CFAP298, Cilia and flagella associated protein 298, Chlorocebus sabaeus

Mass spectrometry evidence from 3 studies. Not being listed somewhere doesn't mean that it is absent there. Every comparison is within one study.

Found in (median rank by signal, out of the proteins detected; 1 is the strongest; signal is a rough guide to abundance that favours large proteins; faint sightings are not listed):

• Vero E6 cells  rank 2700 of 5100 (2 studies, 2400 to 3000)
• Vero E6 cells (Chlorocebus sabaeus with Severe acute respiratory syndrome coronavirus 2)  rank 3000 of 5200 (2 studies, 2800 to 3300)
• COS-7 cells  rank 4000 of 7900 (1 study)